**Mus musculus Ncoa1 Nuclear receptor coactivator 1**

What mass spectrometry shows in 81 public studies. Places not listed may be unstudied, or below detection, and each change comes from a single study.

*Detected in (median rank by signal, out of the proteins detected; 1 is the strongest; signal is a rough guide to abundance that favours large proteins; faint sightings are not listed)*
- dentate gyrus granule cell layer | no. 400 of 3700 (1 study)
- hippocampal CA pyramidal cell layer | no. 820 of 3800 (1 study)
- MH22a cells | no. 2300 of 6300 (1 study)
- spinal cord stem cell cultures | no. 2200 of 4900 (1 study)
- testis | no. 3100 of 8300 (2 studies, 2400 to 3700)
- prefrontal cortex | no. 2500 of 5100 (1 study)
- retina | no. 2900 of 6700 (4 studies, 2100 to 3200)
- muscle stem cells | no. 2900 of 5900 (2 studies, 2500 to 3300)
- forebrain excitatory neurons | no. 2600 of 4700 (1 study)
- embryo head | no. 3300 of 7400 (1 study)
- NIH-3T3 cells | no. 3000 of 5700 (1 study)
- mini-oocytes | no. 3300 of 6000 (1 study)
- spermatocytes | no. 3500 of 7000 (1 study)
- neural retina | no. 3500 of 6200 (2 studies, 3400 to 3600)
- cortical neurons (Mus musculus with West Nile virus) | no. 3100 of 4800 (1 study)
- B cells | no. 3800 of 7200 (2 studies, 3000 to 4600)
- brain | no. 3900 of 7600 (5 studies, 2700 to 5000)
- pancreatic islets | no. 4300 of 8400 (3 studies, 3900 to 5700)
- cortical neurons | no. 3500 of 5500 (3 studies, 2600 to 3900)
- embryonic cerebral cortex | no. 3700 of 6200 (2 studies, 2900 to 4500)
- striatum | no. 4400 of 8300 (2 studies, 4200 to 4500)
- cortex | no. 3900 of 6700 (1 study)
- liver | no. 4400 of 8600 (2 studies, 4100 to 4800)
- hippocampus | no. 3900 of 6500 (11 studies, middle half 2500 to 4400)
- kidney | no. 4600 of 8700 (2 studies, 4400 to 4900)
- cerebellum | no. 4100 of 6700 (4 studies, 3600 to 4400)
- astrocytes | no. 4300 of 6800 (2 studies, 3400 to 5200)
- colon epithelial cells | no. 4800 of 7700 (1 study)
- primary neurons | no. 5300 of 9200 (1 study)
- hippocampal neurons | no. 5000 of 8000 (1 study)
- ovary | no. 4600 of 6900 (2 studies, 4000 to 5200)
- embryonic stem cells | no. 5200 of 7700 (2 studies, 5000 to 5500)
- lung | no. 5900 of 9700 (1 study)
- thalamus | no. 5600 of 8800 (1 study)
- cerebral cortex | no. 5600 of 8600 (1 study)
- glomeruli | no. 6300 of 9700 (1 study)

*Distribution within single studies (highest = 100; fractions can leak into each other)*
- fractions of neural stem cells: cytosol 100, whole 69, nucleus 30

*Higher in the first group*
- TLR9 ligand added vs none, in wild-type B cells stimulated with anti-IgM and anti-CD40 [splenic CD23+ B cells from mice, purified and stimulated in vitro]: 1.5x (n=4)
- TLR9 ligand added vs none, in Rock1 knockout B cells stimulated with anti-IgM and anti-CD40 [splenic CD23+ B cells from mice, purified and stimulated in vitro]: 1.5x (n=4)
- wild-type Citrobacter rodentium infection vs uninfected [intestinal epithelial cells isolated from the colon of mice]: 1.5x (n=2)
- 4F mini-oocytes (day 21) vs in vivo fully grown oocytes [oocyte-like cells (mini-oocytes) induced in culture from mouse embryonic stem cells vs fully grown oocytes collected from ovaries of mice]: 3.6x (n=3)
- 8F mini-oocytes (day 21) vs in vivo fully grown oocytes [oocyte-like cells (mini-oocytes) induced in culture from mouse embryonic stem cells vs fully grown oocytes collected from ovaries of mice]: 2.1x (n=3)
- E15.5 vs E14 [neocortex lysate of CD-1 mice]: 1.5x (n=3)

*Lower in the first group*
- LPS + IL-4 stimulation vs naive [primary B cells from mouse lymph nodes, activated in culture]: quantified only in naive (n=3)
- activated vs naive [primary B cells from mouse lymph nodes]: quantified only in Naive (n=3)
- LPS and IL-4 (24 h) vs naive [CD19+ B cells sorted from lymph nodes of adult C57BL/6 mice]: 8.1x (n=3)
- anti-CD40 + IL-4 (40 h) vs naive [B cells purified from lymph nodes of adult C57BL/6 mice]: 4.8x (n=3)
- anti-IgM + anti-CD40 + IL-4 (40 h) vs naive [B cells purified from lymph nodes of adult C57BL/6 mice]: 4.1x (n=3)
- anti-IgM + IL-4 (40 h) vs naive [B cells purified from lymph nodes of adult C57BL/6 mice]: 6.6x (n=3)
- GATA-2 -77 enhancer mutant vs wild type [FACS-sorted blood progenitor cells from mice]: 2.5x (n=3)
- CD3/CD28 activation for 24 h vs non-stimulated, empty vector [primary CD4+ T cells from mice transduced with an empty vector]: 1.7x (n=4)
- CD3/CD28 activation for 48 h vs non-stimulated, empty vector [primary CD4+ T cells from mice transduced with an empty vector]: 1.8x (n=4)
- CD3/CD28 stimulation for 48 h vs not stimulated, Foxk1 knockout [CD8+ T cells from wild-type mice]: 1.7x (n=4)
- 4 weeks vs 1 week of age [kidney of C57BL/6J mice]: 1.6x (n=10)
- hepatocyte Tsc1 knockout with RagA GTP vs wild type [livers of adult female mice after 24 h fasting]: 1.7x (n=4)
- beta-cell Vps41 knockout vs floxed control [pancreatic islets of female mice]: 2.1x (n=3)
- 24 h 2D culture of primary hepatocytes vs whole liver [primary hepatocytes isolated from liver of adult male C57BL/6NTac mice and 2D-cultured vs liver of adult male C57BL/6NTac mice]: quantified only in Liver (n=8)
- early pachytene vs zygotene spermatocytes [sorted male germ cells from mouse testis]: 2.8x (n=3)

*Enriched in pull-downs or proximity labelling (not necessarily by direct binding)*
- biotin-labelled p300 proximity pull-down vs no-biotin control [streptavidin pull-downs from mouse embryonic stem cells expressing a p300 proximity-labelling fusion]: quantified only in Plus biotin (n=6)
- biotin-labelled p300 proximity pull-down vs no-biotin control [streptavidin pull-downs from mouse gastruloids expressing a p300 proximity-labelling fusion]: 21x (n=3)

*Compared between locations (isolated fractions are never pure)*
- dentate gyrus granule cells vs CA pyramidal cells [Mus musculus]: 2.3x higher (n=2)
- nucleus vs whole cell input [mouse neural stem cells]: 2.3x lower (n=4)
- nucleus vs cytosol [mouse neural stem cells]: 3.4x lower (n=4)

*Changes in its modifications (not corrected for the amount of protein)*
- S22 phosphorylation (P70365): quizartinib (24 h) vs untreated [mouse Ba/F3 cells expressing FLT3-ITD with the insertion in the juxtamembrane domain]: 1.7x higher (n=4)
- S22 phosphorylation (P70365): quizartinib (24 h) vs untreated [mouse Ba/F3 cells expressing FLT3-ITD with the insertion in the tyrosine kinase domain]: 2.3x higher (n=4)
- S372 phosphorylation (P70365): Ybx1 shRNA knockdown vs non-targeting shRNA [mouse Ba/F3 pro-B cells expressing JAK2 V617F]: 1.5x lower (n=4)
- S570 phosphorylation (P70365): EPO vs untreated, wild-type JAK2 [mouse Ba/F3 pro-B cells expressing JAK2]: 3.5x lower (n=4)
- S570 phosphorylation (P70365): 4OHT induction of cRAF-ErT2 (2 h) vs non-induced, both with DMSO [Erk1-knockout, Erk2-null mouse embryonic stem cells expressing analogue-sensitive Erk2 Q103A and inducible cRAF-ErT2]: 1.6x lower (n=3)
- S702 phosphorylation (P70365): quizartinib (24 h) vs untreated [mouse Ba/F3 cells expressing FLT3-ITD with the insertion in the juxtamembrane domain]: 1.9x higher (n=4)
- S702 phosphorylation (P70365): HBSS starvation (1 h) vs fed DMEM, in ULK1-re-expressing cells [ULK1/ULK2 double knockout mouse embryonic fibroblasts]: 1.7x lower (n=5)
- T26 phosphorylation (P70365): pilocarpine-induced status epilepticus vs mock treatment, both 24 h after, diazepam given to both [hippocampus of adult male C57BL/6N mice]: 1.4x lower (n=4)
- T769 phosphorylation (P70365): TrkC D240A;D242A knock-in vs wild type [cortex of 4-6 week-old mice]: 1.4x higher (n=4)